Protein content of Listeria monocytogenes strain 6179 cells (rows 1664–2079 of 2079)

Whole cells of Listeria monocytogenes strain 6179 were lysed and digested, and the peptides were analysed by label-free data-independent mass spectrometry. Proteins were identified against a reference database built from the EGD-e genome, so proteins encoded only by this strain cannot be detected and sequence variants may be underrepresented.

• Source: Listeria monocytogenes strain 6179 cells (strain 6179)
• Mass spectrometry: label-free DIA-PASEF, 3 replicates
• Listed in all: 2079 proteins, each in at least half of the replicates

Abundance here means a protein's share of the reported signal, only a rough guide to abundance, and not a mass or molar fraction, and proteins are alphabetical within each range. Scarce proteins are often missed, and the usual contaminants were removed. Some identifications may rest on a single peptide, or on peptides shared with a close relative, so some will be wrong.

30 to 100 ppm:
• aguA2 Putative agmatine deiminase 2
• alr Alanine racemase
• argH Argininosuccinate lyase
• bglK Beta-glucoside kinase
• cadA Probable cadmium-transporting ATPase
• carA Carbamoyl phosphate synthase small chain
• cbiL CbiL protein
• cbiN Cobalt transport protein CbiN
• cheY Chemotaxis protein CheY
• comEB ComE operon protein 2
• ctaA Heme A synthase
• ctaB Protoheme IX farnesyltransferase
• cydB CydB protein
• flgK Flagellar hook-associated protein 1
• folK 2-amino-4-hydroxy-6-hydroxymethyldihydropteridine diphosphokinase
• hflX GTPase HflX
• hisD Histidinol dehydrogenase
• hisZ ATP phosphoribosyltransferase regulatory subunit
• ilvA L-threonine dehydratase
• ilvB Acetolactate synthase
• ilvD Dihydroxy-acid dehydratase
• inlH Internalin H
• iolA Malonate-semialdehyde dehydrogenase
• iolC 5-dehydro-2-deoxygluconokinase
• iolD 3D-(3,5/4)-trihydroxycyclohexane-1,2-dione hydrolase
• isdG Heme-degrading monooxygenase
• leuD 3-isopropylmalate dehydratase small subunit
• lmo0022 Lmo0022 protein
• lmo0028 Lmo0028 protein
• lmo0068 Lmo0068 protein
• lmo0102 Lmo0102 protein
• lmo0110 Lmo0110 protein
• lmo0122 Lmo0122 protein
• lmo0123 Lmo0123 protein
• lmo0125 Lmo0125 protein
• lmo0166 UPF0213 protein lmo0166
• lmo0169 Putative sugar uptake protein lmo0169
• lmo0182 Lmo0182 protein
• lmo0217 Lmo0217 protein
• lmo0256 Lmo0256 protein
• lmo0274 Lmo0274 protein
• lmo0280 Anaerobic ribonucleoside-triphosphate reductase-activating protein
• lmo0286 Lmo0286 protein
• lmo0321 Lmo0321 protein
• lmo0358 Lmo0358 protein
• lmo0363 Uncharacterized peptidase Lmo0363
• lmo0408 Lmo0408 protein
• lmo0426 Lmo0426 protein
• lmo0428 Lmo0428 protein
• lmo0449 Lmo0449 protein
• lmo0455 Lmo0455 protein
• lmo0458 Lmo0458 protein
• lmo0459 Lmo0459 protein
• lmo0476 Lmo0476 protein
• lmo0477 Putative secreted protein
• lmo0481 Lmo0481 protein
• lmo0485 Lmo0485 protein
• lmo0487 Lmo0487 protein
• lmo0497 Lmo0497 protein
• lmo0507 Lmo0507 protein
• lmo0516 Lmo0516 protein
• lmo0528 Lmo0528 protein
• lmo0529 Lmo0529 protein
• lmo0532 Lmo0532 protein
• lmo0543 Lmo0543 protein
• lmo0590 Lmo0590 protein
• lmo0599 Lmo0599 protein
• lmo0610 Lmo0610 protein
• lmo0616 C-terminal domain similar to glycerophosphoryl diester phosphodiesterase
• lmo0617 Lmo0617 protein
• lmo0635 Lmo0635 protein
• lmo0636 Lmo0636 protein
• lmo0637 Lmo0637 protein
• lmo0646 Lmo0646 protein
• lmo0648 Lmo0648 protein
• lmo0655 Lmo0655 protein
• lmo0658 Lmo0658 protein
• lmo0667 Lmo0667 protein
• lmo0676 Flagellar biosynthetic protein FliP
• lmo0688 Lmo0688 protein
• lmo0695 Lmo0695 protein
• lmo0708 Lmo0708 protein
• lmo0714 Flagellar motor switch protein FliG
• lmo0716 Lmo0716 protein
• lmo0720 Lmo0720 protein
• lmo0737 Lmo0737 protein
• lmo0753 Lmo0753 protein
• lmo0755 Lmo0755 protein
• lmo0757 Lmo0757 protein
• lmo0769 Lmo0769 protein
• lmo0777 Lmo0777 protein
• lmo0778 Lmo0778 protein
• lmo0792 Lmo0792 protein
• lmo0798 Lmo0798 protein
• lmo0799 Blue-light photoreceptor
• lmo0800 Lmo0800 protein
• lmo0806 Lmo0806 protein
• lmo0811 carbonic anhydrase
• lmo0812 Lmo0812 protein
• lmo0816 Lmo0816 protein
• lmo0822 Lmo0822 protein
• lmo0824 Lmo0824 protein
• lmo0846 Lmo0846 protein
• lmo0858 Lmo0858 protein
• lmo0869 Lmo0869 protein
• lmo0883 Lmo0883 protein
• lmo0897 Lmo0897 protein
• lmo0904 Lmo0904 protein
• lmo0919 Lmo0919 protein
• lmo0936 Lmo0936 protein
• lmo0939 Lmo0939 protein
• lmo0951 Lmo0951 protein
• lmo0966 Lmo0966 protein
• lmo0969 Pseudouridine synthase
• lmo0989 Lmo0989 protein
• lmo1031 Lmo1031 protein
• lmo1044 Lmo1044 protein
• lmo1045 Molybdopterin synthase sulfur carrier subunit
• lmo1056 Lmo1056 protein
• lmo1147 Adenosylcobinamide kinase
• lmo1149 Alpha-ribazole phosphatase
• lmo1150 Regulatory protein similar to Salmonella typhimurium PocR protein
• lmo1170 L-threonine kinase
• lmo1177 Lmo1177 protein
• lmo1179 Lmo1179 protein
• lmo1213 Lmo1213 protein
• lmo1224 Lmo1224 protein
• lmo1225 Lmo1225 protein
• lmo1251 Lmo1251 protein
• lmo1270 Signal peptidase I
• lmo1336 5-formyltetrahydrofolate cyclo-ligase
• lmo1340 Lmo1340 protein
• lmo1391 Lmo1391 protein
• lmo1418 Lmo1418 protein
• lmo1456 UPF0178 protein Lmo1456
• lmo1508 histidine kinase
• lmo1516 Ammonium transporter
• lmo1613 Lmo1613 protein
• lmo1638 Lmo1638 protein
• lmo1639 Lmo1639 protein
• lmo1671 Lmo1671 protein
• lmo1686 Lmo1686 protein
• lmo1689 Adenine DNA glycosylase
• lmo1698 Lmo1698 protein
• lmo1701 Lmo1701 protein
• lmo1719 Lmo1719 protein
• lmo1725 Lmo1725 protein
• lmo1733 Lmo1733 protein
• lmo1736 Lmo1736 protein
• lmo1739 Lmo1739 protein
• lmo1746 Lmo1746 protein
• lmo1752 Lmo1752 protein
• lmo1777 Lmo1777 protein
• lmo1789 Lmo1789 protein
• lmo1790 Lmo1790 protein
• lmo1795 Lmo1795 protein
• lmo1853 Probable cadmium-transporting ATPase
• lmo1865 Lmo1865 protein
• lmo1869 Lmo1869 protein
• lmo1889 UPF0398 protein lmo1889
• lmo1893 Lmo1893 protein
• lmo1909 Lmo1909 protein
• lmo1913 Lmo1913 protein
• lmo1959 Lmo1959 protein
• lmo1974 Lmo1974 protein
• lmo1981 Lmo1981 protein
• lmo2028 Lmo2028 protein
• lmo2029 Lmo2029 protein
• lmo2044 Lmo2044 protein
• lmo2059 Lmo2059 protein
• lmo2074 Lmo2074 protein
• lmo2076 [Ribosomal protein bS18]-alanine N-acetyltransferase
• lmo2088 Lmo2088 protein
• lmo2095 Tagatose-6-phosphate kinase
• lmo2098 Lmo2098 protein
• lmo2100 Lmo2100 protein
• lmo2107 Lmo2107 protein
• lmo2115 Lmo2115 protein
• lmo2142 Lmo2142 protein
• lmo2152 Lmo2152 protein
• lmo2162 Lmo2162 protein
• lmo2170 Probable nitronate monooxygenase
• lmo2214 Lmo2214 protein
• lmo2221 Lmo2221 protein
• lmo2241 Lmo2241 protein
• lmo2260 Lmo2260 protein
• lmo2272 Lmo2272 protein
• lmo2280 Protein gp23
• lmo2289 Protein gp14
• lmo2303 Protein gp66
• lmo2324 Lmo2324 protein
• lmo2339 Lmo2339 protein
• lmo2352 Lmo2352 protein
• lmo2353 Lmo2353 protein
• lmo2383 Lmo2383 protein
• lmo2387 Lmo2387 protein
• lmo2393 Lmo2393 protein
• lmo2399 Lmo2399 protein
• lmo2418 Lmo2418 protein
• lmo2436 Lmo2436 protein
• lmo2440 Lmo2440 protein
• lmo2441 Lmo2441 protein
• lmo2479 Lmo2479 protein
• lmo2499 Phosphate-binding protein
• lmo2502 Lmo2502 protein
• lmo2508 Lmo2508 protein
• lmo2516 Lmo2516 protein
• lmo2521 N-acetylglucosaminyldiphosphoundecaprenol N-acetyl-beta-D-mannosaminyltransferase
• lmo2522 Lmo2522 protein
• lmo2567 Lmo2567 protein
• lmo2575 Lmo2575 protein
• lmo2578 Lmo2578 protein
• lmo2580 Lmo2580 protein
• lmo2589 Lmo2589 protein
• lmo2602 Lmo2602 protein
• lmo2604 Lmo2604 protein
• lmo2635 Lmo2635 protein
• lmo2639 Lmo2639 protein
• lmo2642 Lmo2642 protein
• lmo2646 Lmo2646 protein
• lmo2650 Lmo2650 protein
• lmo2661 ribulose-phosphate 3-epimerase
• lmo2671 Lmo2671 protein
• lmo2712 Lmo2712 protein
• lmo2733 Lmo2733 protein
• lmo2745 Lmo2745 protein
• lmo2749 Lmo2749 protein
• lmo2750 Lmo2750 protein
• lmo2768 Lmo2768 protein
• lmo2772 Lmo2772 protein
• lmo2781 Lmo2781 protein
• lmo2789 Lmo2789 protein
• lmo2795 Lmo2795 protein
• lmo2796 Lmo2796 protein
• lmo2815 Lmo2815 protein
• lmo2820 Amino-terminal domain similar to transcription regulators
• lmo2827 Lmo2827 protein
• lmo2840 Sucrose phosphorylase
• lmo2843 Lmo2843 protein
• lmo2851 Lmo2851 protein
• lmo2852 Lmo2852 protein
• menC o-succinylbenzoate synthase
• miaA tRNA dimethylallyltransferase
• nadA Quinolinate synthase
• nnrD ADP-dependent (S)-NAD(P)H-hydrate dehydratase
• nth Endonuclease III
• phoP Two-component response phosphate regulator
• phoR histidine kinase
• plsY Glycerol-3-phosphate acyltransferase
• potA Spermidine/putrescine import ATP-binding protein PotA
• prmC Release factor glutamine methyltransferase
• ptcA Putrescine carbamoyltransferase
• purN Phosphoribosylglycinamide formyltransferase
• recO DNA repair protein RecO
• recS RecS protein
• recU Holliday junction resolvase RecU
• rpmH Large ribosomal subunit protein bL34
• rsbS RsbS protein
• scpA Segregation and condensation protein A
• sigH RNA polymerase sigma-30 factor (Sigma-H)
• tagB TagB protein
• tmcAL tRNA(Met) cytidine acetate ligase
• tpiA2 Probable triosephosphate isomerase 2
• trhO tRNA uridine(34) hydroxylase
• trpE Anthranilate synthase component 1
• trpF N-(5'-phosphoribosyl)anthranilate isomerase
• truA tRNA pseudouridine synthase A
• xerC Tyrosine recombinase XerC
• zurA Zinc uptake system ATP-binding protein ZurA

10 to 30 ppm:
• argG Argininosuccinate synthase
• cca CCA-adding enzyme
• cdsA Phosphatidate cytidylyltransferase
• ecfT Energy-coupling factor transporter transmembrane protein EcfT
• eutC Ethanolamine ammonia-lyase small subunit
• gatC Aspartyl/glutamyl-tRNA(Asn/Gln) amidotransferase subunit C
• gbuB GbuB protein
• hbp1 Hemin/hemoglobin-binding protein 1
• hly Listeriolysin O
• ilvN Acetolactate synthase small subunit
• inlA Internalin A
• ispH 4-hydroxy-3-methylbut-2-enyl diphosphate reductase
• kdpC Potassium-transporting ATPase KdpC subunit
• leuA 2-isopropylmalate synthase
• leuC 3-isopropylmalate dehydratase large subunit
• lmaC LmaC protein
• lmo0032 Lmo0032 protein
• lmo0077 Lmo0077 protein
• lmo0108 Lmo0108 protein
• lmo0113 Lmo0113 protein
• lmo0126 Lmo0126 protein
• lmo0157 DNA 5'-3' helicase
• lmo0207 Uncharacterized lipoprotein Lmo0207
• lmo0247 Lmo0247 protein
• lmo0257 3'-phosphate/5'-hydroxy nucleic acid ligase
• lmo0295 Lmo0295 protein
• lmo0296 Lmo0296 protein
• lmo0317 Hydroxymethylpyrimidine/phosphomethylpyrimidine kinase
• lmo0347 phosphoenolpyruvate--glycerone phosphotransferase
• lmo0400 Lmo0400 protein
• lmo0407 Lmo0407 protein
• lmo0431 Lmo0431 protein
• lmo0450 Lmo0450 protein
• lmo0479 Putative secreted protein
• lmo0500 Lmo0500 protein
• lmo0526 Lmo0526 protein
• lmo0596 Lmo0596 protein
• lmo0609 Lmo0609 protein
• lmo0628 Lmo0628 protein
• lmo0657 Lmo0657 protein
• lmo0671 Lmo0671 protein
• lmo0700 Lmo0700 protein
• lmo0702 Lmo0702 protein
• lmo0704 Lmo0704 protein
• lmo0713 Lmo0713 protein
• lmo0715 Lmo0715 protein
• lmo0740 Lmo0740 protein
• lmo0752 Lmo0752 protein
• lmo0765 Lmo0765 protein
• lmo0771 Lmo0771 protein
• lmo0851 Lmo0851 protein
• lmo0880 Cell wall protein Lmo0880
• lmo0899 Protein SprT-like
• lmo0910 Lmo0910 protein
• lmo0916 Lmo0916 protein
• lmo0928 Putative 3-methyladenine DNA glycosylase
• lmo0940 Lmo0940 protein
• lmo0945 Lmo0945 protein
• lmo0981 Lmo0981 protein
• lmo0986 Lmo0986 protein
• lmo1000 Lmo1000 protein
• lmo1024 Lmo1024 protein
• lmo1043 Lmo1043 protein
• lmo1071 Probable peptidoglycan glycosyltransferase FtsW
• lmo1076 Lmo1076 protein
• lmo1126 Lmo1126 protein
• lmo1145 Lmo1145 protein
• lmo1146 Lmo1146 protein
• lmo1161 Lmo1161 protein
• lmo1162 Lmo1162 protein
• lmo1188 Lmo1188 protein
• lmo1200 Lmo1200 protein
• lmo1215 Lmo1215 protein
• lmo1216 Lmo1216 protein
• lmo1252 Lmo1252 protein
• lmo1307 Lmo1307 protein
• lmo1343 Lmo1343 protein
• lmo1412 Modulates DNA topology
• lmo1419 Lmo1419 protein
• lmo1500 Lmo1500 protein
• lmo1517 Lmo1517 protein
• lmo1618 Lmo1618 protein
• lmo1625 Lmo1625 protein
• lmo1761 Lmo1761 protein
• lmo1778 Lmo1778 protein
• lmo1943 Lmo1943 protein
• lmo1976 Lmo1976 protein
• lmo2015 Lmo2015 protein
• lmo2062 Lmo2062 protein
• lmo2085 Putative peptidoglycan bound protein (LPXTG motif)
• lmo2099 Ascorbate-specific PTS system EIIA component
• lmo2105 Ferrous iron transport protein B
• lmo2136 Lmo2136 protein
• lmo2146 Lmo2146 protein
• lmo2176 Lmo2176 protein
• lmo2178 Putative peptidoglycan bound protein (LPXTG motif)
• lmo2227 Lmo2227 protein
• lmo2231 Lmo2231 protein
• lmo2240 Lmo2240 protein
• lmo2242 methylated-DNA--[protein]-cysteine S-methyltransferase
• lmo2246 Lmo2246 protein
• lmo2295 Protein gp8
• lmo2296 Lmo2296 protein
• lmo2299 Putative portal protein
• lmo2307 Uncharacterized protein
• lmo2326 Lmo2326 protein
• lmo2345 Lmo2345 protein
• lmo2359 Lmo2359 protein
• lmo2365 Lmo2365 protein
• lmo2375 Lmo2375 protein
• lmo2377 Lmo2377 protein
• lmo2378 Lmo2378 protein
• lmo2382 Lmo2382 protein
• lmo2429 Lmo2429 protein
• lmo2442 Lmo2442 protein
• lmo2492 Lmo2492 protein
• lmo2493 Lmo2493 protein
• lmo2519 Lmo2519 protein
• lmo2579 Lmo2579 protein
• lmo2588 Lmo2588 protein
• lmo2644 Lmo2644 protein
• lmo2648 Lmo2648 protein
• lmo2679 histidine kinase
• lmo2685 Lmo2685 protein
• lmo2714 Cell wall protein Lmo2714
• lmo2760 Lmo2760 protein
• lmo2771 Lmo2771 protein
• lmo2813 Lmo2813 protein
• lmo2845 Lmo2845 protein
• oatA Peptidoglycan O-acetyltransferase OatA
• opuCD OpuCD protein
• plcB Phospholipase C
• proB Glutamate 5-kinase
• pyrB Aspartate carbamoyltransferase catalytic subunit
• pyrD Dihydroorotate dehydrogenase B (NAD(+)), catalytic subunit
• ribC FAD synthetase
• rnpA Ribonuclease P protein component
• scpB Segregation and condensation protein B
• trmR tRNA 5-hydroxyuridine methyltransferase
• udk Uridine kinase
• zurM Metal (Zinc) transport protein (ABC transporter,permease protein)

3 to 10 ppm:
• lmo0021 Lmo0021 protein
• lmo0060 Lmo0060 protein
• lmo0160 Putative peptidoglycan bound protein (LPXTG motif)
• lmo1734 Lmo1734 protein
• lmo2087 Multidrug export protein MepA
• mntC Manganese transport system membrane protein MntC